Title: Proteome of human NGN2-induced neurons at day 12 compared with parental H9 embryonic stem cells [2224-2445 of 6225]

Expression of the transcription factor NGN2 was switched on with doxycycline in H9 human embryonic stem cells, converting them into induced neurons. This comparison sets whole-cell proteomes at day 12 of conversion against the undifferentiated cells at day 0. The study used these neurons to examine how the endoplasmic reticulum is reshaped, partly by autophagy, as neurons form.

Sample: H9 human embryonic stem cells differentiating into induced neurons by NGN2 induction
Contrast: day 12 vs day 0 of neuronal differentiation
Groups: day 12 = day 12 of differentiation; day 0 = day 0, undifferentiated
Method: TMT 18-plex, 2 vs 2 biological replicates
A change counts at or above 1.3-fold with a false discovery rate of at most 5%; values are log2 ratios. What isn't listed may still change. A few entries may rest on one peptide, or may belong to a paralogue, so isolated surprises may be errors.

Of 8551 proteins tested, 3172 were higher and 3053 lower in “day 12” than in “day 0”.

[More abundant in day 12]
Protein spire homolog 1 (SPIRE1) [Q08AE8]: +1.5, 2/2 agree; Serine/threonine-protein kinase DCLK1 (DCLK1) [O15075]: +1.5, 2/2 agree; Cyclin-dependent kinase 17 (CDK17) [Q00537]: +1.5, 2/2 agree; Talin rod domain-containing protein 1 (TLNRD1) [Q9H1K6]: +1.5, 2/2 agree; Dephospho-CoA kinase domain-containing protein (DCAKD) [Q8WVC6]: +1.5, 2/2 agree; Rho-related BTB domain-containing protein 3 (RHOBTB3) [O94955]: +1.5, 2/2 agree; Trimethyllysine dioxygenase, mitochondrial (TMLHE) [Q9NVH6]: +1.5, 2/2 agree; DENN domain-containing protein 5B (DENND5B) [Q6ZUT9]: +1.5, 2/2 agree; Regulator of MON1-CCZ1 complex (RMC1) [Q96DM3]: +1.5, 2/2 agree; Tubulin-folding cofactor B (TBCB) [Q99426]: +1.5, 2/2 agree; Arpin (ARPIN) [Q7Z6K5]: +1.5, 2/2 agree; E3 ubiquitin-protein ligase MARCHF5 (MARCHF5) [Q9NX47]: +1.5, 2/2 agree; UV radiation resistance-associated gene protein (UVRAG) [Q9P2Y5]: +1.5, 2/2 agree.
2,4-dienoyl-CoA reductase [(3E)-enoyl-CoA-producing], mitochondrial (DECR1) [Q16698]: +1.5, 2/2 agree; Alpha-centractin (ACTR1A) [P61163]: +1.5, 2/2 agree; Isoform of O95620, DUS4L-BCAP29 readthrough (DUS4L-BCAP29) [A0A669KAY5]: +1.5, 2/2 agree; Forkhead box protein P4 (FOXP4) [Q8IVH2]: +1.5, 2/2 agree; Immunoglobulin superfamily member 3 (IGSF3) [O75054]: +1.5, 2/2 agree; FLYWCH-type zinc finger-containing protein 1 (FLYWCH1) [Q4VC44]: +1.5, 2/2 agree; Rab11 family-interacting protein 2 (RAB11FIP2) [Q7L804]: +1.5, 2/2 agree; Transmembrane protein 65 (TMEM65) [Q6PI78]: +1.5, 2/2 agree; Dynactin subunit 6 (DCTN6) [O00399]: +1.5, 2/2 agree; Cotranscriptional regulator ARB2A (ARB2A) [Q8WUF8]: +1.5, 2/2 agree; Methyl-CpG-binding domain protein 1 (MBD1) [Q9UIS9]: +1.5, 2/2 agree; Oxysterol-binding protein-related protein 8 (OSBPL8) [Q9BZF1]: +1.5, 2/2 agree; Phosphatidate cytidylyltransferase 2 (CDS2) [O95674]: +1.5, 2/2 agree.
Protein tyrosine phosphatase type IVA 1 (PTP4A1) [Q93096]: +1.5, 2/2 agree; Transmembrane protein 200A (TMEM200A) [Q86VY9]: +1.5, 2/2 agree; Son of sevenless homolog 1 (SOS1) [Q07889]: +1.5, 2/2 agree; Ras-related protein Rab-36 (RAB36) [O95755]: +1.5, 2/2 agree; Intracellular hyaluronan-binding protein 4 (HABP4) [Q5JVS0]: +1.5, 2/2 agree; Serine/threonine-protein kinase 38 (STK38) [Q15208]: +1.5, 2/2 agree; Ubiquitin carboxyl-terminal hydrolase MINDY-3 (MINDY3) [Q9H8M7]: +1.5, 2/2 agree; Protein KHNYN (KHNYN) [O15037]: +1.5, 2/2 agree; Ferry endosomal RAB5 effector complex subunit 3 (FERRY3) [Q9NQ89]: +1.5, 2/2 agree; Calcium/calmodulin-dependent protein kinase type IV (CAMK4) [Q16566]: +1.5, 2/2 agree; Suppressor of tumorigenicity 7 protein (ST7) [Q9NRC1]: +1.5, 2/2 agree; GTP-binding protein REM 2 (REM2) [Q8IYK8]: +1.5, 2/2 agree; Cytoplasmic dynein 1 intermediate chain 2 (DYNC1I2) [Q13409]: +1.5, 2/2 agree.
Microtubule-associated protein RP/EB family member 3 (MAPRE3) [Q9UPY8]: +1.4, 2/2 agree; Monoacylglycerol lipase ABHD2 (ABHD2) [P08910]: +1.4, 2/2 agree; 14-3-3 protein zeta/delta (YWHAZ) [P63104]: +1.4, 2/2 agree; NHL repeat-containing protein 2 (NHLRC2) [Q8NBF2]: +1.4, 2/2 agree; EF-hand domain-containing protein D2 (EFHD2) [Q96C19]: +1.4, 2/2 agree; Alpha-N-acetylglucosaminidase (NAGLU) [P54802]: +1.4, 2/2 agree; NADH dehydrogenase [ubiquinone] 1 alpha subcomplex subunit 11 (NDUFA11) [Q86Y39]: +1.4, 2/2 agree; Diphosphoinositol polyphosphate phosphohydrolase 1 (NUDT3) [O95989]: +1.4, 2/2 agree; Diacylglycerol lipase-alpha (DAGLA) [Q9Y4D2]: +1.4, 2/2 agree; NF-kappa-B inhibitor-interacting Ras-like protein 2 (NKIRAS2) [Q9NYR9]: +1.4, 2/2 agree; Transport and Golgi organization protein 2 homolog (TANGO2) [Q6ICL3]: +1.4, 2/2 agree; Golgi-resident adenosine 3',5'-bisphosphate 3'-phosphatase (BPNT2) [Q9NX62]: +1.4, 2/2 agree; C-type mannose receptor 2 (MRC2) [Q9UBG0]: +1.4, 2/2 agree.
Zinc finger FYVE domain-containing protein 16 (ZFYVE16) [Q7Z3T8]: +1.4, 2/2 agree; Ribonuclease inhibitor (RNH1) [P13489]: +1.4, 2/2 agree; Actin-related protein 2/3 complex subunit 1A (ARPC1A) [Q92747]: +1.4, 2/2 agree; Actin-binding protein WASF3 (WASF3) [Q9UPY6]: +1.4, 2/2 agree; Protein CutA (CUTA) [O60888]: +1.4, 2/2 agree; Fibronectin type-III domain-containing protein 3A (FNDC3A) [Q9Y2H6]: +1.4, 2/2 agree; Deoxyribose-phosphate aldolase (DERA) [Q9Y315]: +1.4, 2/2 agree; Zinc phosphodiesterase ELAC protein 1 (ELAC1) [Q9H777]: +1.4, 2/2 agree; Peroxisomal membrane protein 11B (PEX11B) [O96011]: +1.4, 2/2 agree; Adaptin ear-binding coat-associated protein 1 (NECAP1) [Q8NC96]: +1.4, 2/2 agree; Ribosomal protein S6 kinase alpha-2 (RPS6KA2) [Q15349]: +1.4, 2/2 agree; Ragulator complex protein LAMTOR5 (LAMTOR5) [O43504]: +1.4, 2/2 agree; 26S proteasome non-ATPase regulatory subunit 9 (PSMD9) [O00233]: +1.4, 2/2 agree.
Ankyrin repeat domain-containing protein 54 (ANKRD54) [Q6NXT1]: +1.4, 2/2 agree; Rho GTPase-activating protein 32 (ARHGAP32) [A7KAX9]: +1.4, 2/2 agree; Rho GTPase-activating protein 28 (ARHGAP28) [Q9P2N2]: +1.4, 2/2 agree; 5-azacytidine-induced protein 2 (AZI2) [Q9H6S1]: +1.4, 2/2 agree; Cytochrome c oxidase subunit 6B1 (COX6B1) [P14854]: +1.4, 2/2 agree; Epidermal growth factor receptor (EGFR) [P00533]: +1.4, 2/2 agree; Protein S100-A13 (S100A13) [Q99584]: +1.4, 2/2 agree; Lysosomal acid glucosylceramidase (GBA1) [P04062]: +1.4, 2/2 agree; Importin-13 (IPO13) [O94829]: +1.4, 2/2 agree; Inactive phospholipase C-like protein 2 (PLCL2) [Q9UPR0]: +1.4, 2/2 agree; N-acetylgalactosamine-6-sulfatase (GALNS) [P34059]: +1.4, 2/2 agree; Homeobox and leucine zipper protein Homez (HOMEZ) [Q8IX15]: +1.4, 2/2 agree; mRNA (2'-O-methyladenosine-N(6)-)-methyltransferase (PCIF1) [Q9H4Z3]: +1.4, 2/2 agree.
Zinc finger protein 185 (ZNF185) [O15231]: +1.4, 2/2 agree; E3 ubiquitin-protein ligase PDZRN3 (PDZRN3) [Q9UPQ7]: +1.4, 2/2 agree; Serine/threonine-protein phosphatase 6 regulatory subunit 2 (PPP6R2) [O75170]: +1.4, 2/2 agree; Calcipressin-1 (RCAN1) [P53805]: +1.4, 2/2 agree; Dedicator of cytokinesis protein 8 (DOCK8) [Q8NF50]: +1.4, 2/2 agree; Low-density lipoprotein receptor-related protein 12 (LRP12) [Q9Y561]: +1.4, 2/2 agree; SEC14 domain and spectrin repeat-containing protein 1 (SESTD1) [Q86VW0]: +1.4, 2/2 agree; Solute carrier family 25 member 53 (SLC25A53) [Q5H9E4]: +1.4, 2/2 agree; Transforming growth factor-beta receptor-associated protein 1 (TGFBRAP1) [Q8WUH2]: +1.4, 2/2 agree; Nicastrin (NCSTN) [Q92542]: +1.4, 2/2 agree; Pannexin-1 (PANX1) [Q96RD7]: +1.4, 2/2 agree; Very large A-kinase anchor protein (CRYBG3) [Q68DQ2]: +1.4, 2/2 agree; Synaptopodin (SYNPO) [Q8N3V7]: +1.4, 2/2 agree.
TGF-beta receptor type-1 (TGFBR1) [P36897]: +1.4, 2/2 agree; Ephrin type-B receptor 3 (EPHB3) [P54753]: +1.4, 2/2 agree; Sesquipedalian-1 (PHETA1) [Q8N4B1]: +1.4, 2/2 agree; Biogenesis of lysosome-related organelles complex 1 subunit 3 (BLOC1S3) [Q6QNY0]: +1.4, 2/2 agree; Protein rogdi homolog (ROGDI) [Q9GZN7]: +1.4, 2/2 agree; Catenin delta-2 (CTNND2) [Q9UQB3]: +1.4, 2/2 agree; Girdin (CCDC88A) [Q3V6T2]: +1.4, 2/2 agree; CAP-Gly domain-containing linker protein 2 (CLIP2) [Q9UDT6]: +1.4, 2/2 agree; N-acetylglucosamine-1-phosphotransferase subunit gamma (GNPTG) [Q9UJJ9]: +1.4, 2/2 agree; SNARE-associated protein Snapin (SNAPIN) [O95295]: +1.4, 2/2 agree; FGGY carbohydrate kinase domain-containing protein (FGGY) [Q96C11]: +1.4, 2/2 agree; Palmitoyl-protein thioesterase ABHD10, mitochondrial (ABHD10) [Q9NUJ1]: +1.4, 2/2 agree; Protein XRP2 (RP2) [O75695]: +1.4, 2/2 agree.
Charged multivesicular body protein 3 (CHMP3) [Q9Y3E7]: +1.4, 2/2 agree; Delta-1-pyrroline-5-carboxylate dehydrogenase, mitochondrial (ALDH4A1) [P30038]: +1.4, 2/2 agree; Intermediate filament family orphan 2 (IFFO2) [Q5TF58]: +1.4, 2/2 agree; Calcium-binding and coiled-coil domain-containing protein 2 (CALCOCO2) [Q13137]: +1.4, 2/2 agree; SH3 domain-binding glutamic acid-rich-like protein 2 (SH3BGRL2) [Q9UJC5]: +1.4, 2/2 agree; Ras-related protein Rab-4A (RAB4A) [P20338]: +1.4, 2/2 agree; Protein CBFA2T1 (RUNX1T1) [Q06455]: +1.4, 2/2 agree.

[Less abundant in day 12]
E3 ubiquitin-protein ligase RAD18 (RAD18) [Q9NS91]: -1.3, 2/2 agree; Sodium bicarbonate cotransporter 3 (SLC4A7) [Q9Y6M7]: -1.3, 2/2 agree; Tyrosine-protein kinase Fes/Fps (FES) [P07332]: -1.3, 2/2 agree; Acetyl-CoA carboxylase 2 (ACACB) [O00763]: -1.3, 2/2 agree; Nucleosome-remodeling factor subunit BPTF (BPTF) [Q12830]: -1.3, 2/2 agree; Peroxynitrite isomerase THAP4 (THAP4) [Q8WY91]: -1.3, 2/2 agree; Centromere protein Q (CENPQ) [Q7L2Z9]: -1.3, 2/2 agree; pre-rRNA 2'-O-ribose RNA methyltransferase FTSJ3 (FTSJ3) [Q8IY81]: -1.3, 2/2 agree; E3 ubiquitin-protein ligase E3D (UBE3D) [Q7Z6J8]: -1.3, 2/2 agree; Copine-2 (CPNE2) [Q96FN4]: -1.3, 2/2 agree; DNA polymerase epsilon catalytic subunit A (POLE) [Q07864]: -1.3, 2/2 agree; Zinc finger protein 593 (ZNF593) [O00488]: -1.3, 2/2 agree; Unconventional myosin-XIX (MYO19) [Q96H55]: -1.3, 2/2 agree; Squalene monooxygenase (SQLE) [Q14534]: -1.3, 2/2 agree; Syntaxin-binding protein 6 (STXBP6) [Q8NFX7]: -1.3, 2/2 agree; Rap1 GTPase-activating protein 2 (RAP1GAP2) [Q684P5]: -1.3, 2/2 agree; IgG receptor FcRn large subunit p51 (FCGRT) [P55899]: -1.3, 2/2 agree.
Isoform of Q2KHR3, Glutamine and serine-rich protein 1 (QSER1) [A0A3B3IRW6]: -1.3, 2/2 agree; Proteasome assembly chaperone 4 (PSMG4) [Q5JS54]: -1.3, 2/2 agree; Insulin-degrading enzyme (IDE) [P14735]: -1.3, 2/2 agree; RRP15-like protein (RRP15) [Q9Y3B9]: -1.3, 2/2 agree; Methylglutaconyl-CoA hydratase, mitochondrial (AUH) [Q13825]: -1.3, 2/2 agree; Perilipin-3 (PLIN3) [O60664]: -1.3, 2/2 agree; G-protein coupled receptor family C group 5 member C (GPRC5C) [Q9NQ84]: -1.3, 2/2 agree; Mitochondrial glutathione transporter SLC25A39 (SLC25A39) [Q9BZJ4]: -1.3, 2/2 agree; MKI67 FHA domain-interacting nucleolar phosphoprotein (NIFK) [Q9BYG3]: -1.3, 2/2 agree; Protein numb homolog (NUMB) [P49757]: -1.3, 2/2 agree; Membrane-bound glycerophospholipid O-acyltransferase 1 (MBOAT1) [Q6ZNC8]: -1.3, 2/2 agree; Inositol-3-phosphate synthase 1 (ISYNA1) [Q9NPH2]: -1.3, 2/2 agree; Ribosomal L1 domain-containing protein 1 (RSL1D1) [O76021]: -1.3, 2/2 agree; Terminal nucleotidyltransferase 4B (TENT4B) [Q8NDF8]: -1.3, 2/2 agree; snRNA-activating protein complex subunit 2 (SNAPC2) [Q13487]: -1.3, 2/2 agree; Unconventional myosin-Ic (MYO1C) [O00159]: -1.3, 2/2 agree; Zinc finger HIT domain-containing protein 2 (ZNHIT2) [Q9UHR6]: -1.3, 2/2 agree.
Zinc finger protein 687 (ZNF687) [Q8N1G0]: -1.3, 2/2 agree; Eukaryotic translation initiation factor 3 subunit A (EIF3A) [Q14152]: -1.3, 2/2 agree; AN1-type zinc finger protein 5 (ZFAND5) [O76080]: -1.3, 2/2 agree; Tetratricopeptide repeat protein 4 (TTC4) [O95801]: -1.3, 2/2 agree; Solute carrier family 15 member 4 (SLC15A4) [Q8N697]: -1.3, 2/2 agree; S-phase kinase-associated protein 2 (SKP2) [Q13309]: -1.3, 2/2 agree; Paladin (PALD1) [Q9ULE6]: -1.3, 2/2 agree; Brefeldin A-inhibited guanine nucleotide-exchange protein 1 (ARFGEF1) [Q9Y6D6]: -1.3, 2/2 agree; Cyanocobalamin reductase / alkylcobalamin dealkylase (MMACHC) [Q9Y4U1]: -1.3, 2/2 agree; Monocarboxylate transporter 4 (SLC16A3) [O15427]: -1.3, 2/2 agree; Inositol-pentakisphosphate 2-kinase (IPPK) [Q9H8X2]: -1.3, 2/2 agree; Choline transporter-like protein 1 (SLC44A1) [Q8WWI5]: -1.3, 2/2 agree; Arginine/serine-rich coiled-coil protein 2 (RSRC2) [Q7L4I2]: -1.3, 2/2 agree; Multifunctional methyltransferase subunit TRM112-like protein (TRMT112) [Q9UI30]: -1.3, 2/2 agree; Solute carrier family 35 member F2 (SLC35F2) [Q8IXU6]: -1.3, 2/2 agree; Probable rRNA-processing protein EBP2 (EBNA1BP2) [Q99848]: -1.3, 2/2 agree; INO80 complex subunit C (INO80C) [Q6PI98]: -1.3, 2/2 agree.
Armadillo repeat-containing protein 6 (ARMC6) [Q6NXE6]: -1.3, 2/2 agree; Kelch-like protein 21 (KLHL21) [Q9UJP4]: -1.3, 2/2 agree; Tetraspanin-6 (TSPAN6) [O43657]: -1.3, 2/2 agree; Leucine-rich repeat-containing protein 41 (LRRC41) [Q15345]: -1.3, 2/2 agree; Melanoma-associated antigen E1 (MAGEE1) [Q9HCI5]: -1.3, 2/2 agree; Fructose-bisphosphate aldolase A (ALDOA) [P04075]: -1.3, 2/2 agree; Glycerol-3-phosphate dehydrogenase [NAD(+)], cytoplasmic (GPD1) [P21695]: -1.3, 2/2 agree; BET1-like protein (BET1L) [Q9NYM9]: -1.3, 2/2 agree; FAS-associated death domain protein (FADD) [Q13158]: -1.3, 2/2 agree; Sulfiredoxin-1 (SRXN1) [Q9BYN0]: -1.3, 2/2 agree; Transmembrane protein 161A (TMEM161A) [Q9NX61]: -1.3, 2/2 agree; WD repeat-containing protein 3 (WDR3) [Q9UNX4]: -1.3, 2/2 agree; Sphingomyelin phosphodiesterase 4 (SMPD4) [Q9NXE4]: -1.3, 2/2 agree; SHC-transforming protein 1 (SHC1) [P29353]: -1.3, 2/2 agree; Monofunctional C1-tetrahydrofolate synthase, mitochondrial (MTHFD1L) [Q6UB35]: -1.3, 2/2 agree; Protein EURL homolog (EURL) [Q9NYK6]: -1.3, 2/2 agree; Protein kintoun (DNAAF2) [Q9NVR5]: -1.3, 2/2 agree.
Serine/threonine-protein kinase 36 (STK36) [Q9NRP7]: -1.3, 2/2 agree; Pseudouridylate synthase PUS7L (PUS7L) [Q9H0K6]: -1.3, 2/2 agree; Large ribosomal subunit protein uL3 (RPL3) [P39023]: -1.3, 2/2 agree; Zinc finger protein 607 (ZNF607) [Q96SK3]: -1.3, 2/2 agree; U3 small nucleolar ribonucleoprotein protein IMP4 (IMP4) [Q96G21]: -1.3, 2/2 agree; Protein inturned (INTU) [Q9ULD6]: -1.3, 2/2 agree; Transcription intermediary factor 1-alpha (TRIM24) [O15164]: -1.3, 2/2 agree; RRP12-like protein (RRP12) [Q5JTH9]: -1.3, 2/2 agree; G2 and S phase-expressed protein 1 (GTSE1) [Q9NYZ3]: -1.3, 2/2 agree; Zinc finger C3H1 domain-containing protein (ZFC3H1) [O60293]: -1.3, 2/2 agree; Small ribosomal subunit protein uS12 (RPS23) [P62266]: -1.3, 2/2 agree; Filamin-B (FLNB) [O75369]: -1.3, 2/2 agree; Selenide, water dikinase 1 (SEPHS1) [P49903]: -1.3, 2/2 agree; Serine protease HTRA1 (HTRA1) [Q92743]: -1.3, 2/2 agree; ATPase family AAA domain-containing protein 5 (ATAD5) [Q96QE3]: -1.3, 2/2 agree; Ubiquitin-conjugating enzyme E2 G1 (UBE2G1) [P62253]: -1.3, 2/2 agree; Embigin (EMB) [Q6PCB8]: -1.3, 2/2 agree.
Nuclear pore complex protein Nup107 (NUP107) [P57740]: -1.3, 2/2 agree; Armadillo repeat-containing X-linked protein 1 (ARMCX1) [Q9P291]: -1.3, 2/2 agree; RNA binding motif protein, X-linked-like-1 (RBMXL1) [Q96E39]: -1.3, 2/2 agree; Large ribosomal subunit protein eL33 (RPL35A) [P18077]: -1.3, 2/2 agree; Zinc finger protein 511 (ZNF511) [Q8NB15]: -1.3, 2/2 agree; Large ribosomal subunit protein eL19 (RPL19) [P84098]: -1.3, 2/2 agree; tRNA (guanine-N(7)-)-methyltransferase (METTL1) [Q9UBP6]: -1.3, 2/2 agree; ADP-sugar pyrophosphatase (NUDT5) [Q9UKK9]: -1.3, 2/2 agree; Serine/threonine/tyrosine-interacting protein (STYX) [Q8WUJ0]: -1.3, 2/2 agree; OTU domain-containing protein 4 (OTUD4) [Q01804]: -1.3, 2/2 agree; Sialidase-3 (NEU3) [Q9UQ49]: -1.3, 2/2 agree; Unhealthy ribosome biogenesis protein 2 homolog (URB2) [Q14146]: -1.3, 2/2 agree; Coiled-coil domain-containing protein 137 (CCDC137) [Q6PK04]: -1.3, 2/2 agree; Mesoderm induction early response protein 1 (MIER1) [Q8N108]: -1.3, 2/2 agree; FMR1-interacting protein NUFIP2 (NUFIP2) [Q7Z417]: -1.3, 2/2 agree; Spermatid perinuclear RNA-binding protein (STRBP) [Q96SI9]: -1.3, 2/2 agree; tRNA pseudouridine synthase-like 1 (PUSL1) [Q8N0Z8]: -1.3, 2/2 agree.
FAST kinase domain-containing protein 1, mitochondrial (FASTKD1) [Q53R41]: -1.3, 2/2 agree; Large ribosomal subunit protein uL22 (RPL17) [P18621]: -1.3, 2/2 agree; Neuronal pentraxin-1 (NPTX1) [Q15818]: -1.3, 2/2 agree; Ribonucleoprotein PTB-binding 1 (RAVER1) [Q8IY67]: -1.3, 2/2 agree; Germinal-center associated nuclear protein (MCM3AP) [O60318]: -1.3, 2/2 agree; 40S small subunit processome assembly factor 1 (FSAF1) [Q8NDD1]: -1.3, 2/2 agree; LIM domain-containing protein 1 (LIMD1) [Q9UGP4]: -1.3, 2/2 agree; Nucleolar GTP-binding protein 2 (GNL2) [Q13823]: -1.3, 2/2 agree; Large ribosomal subunit protein uL30 (RPL7) [P18124]: -1.3, 2/2 agree.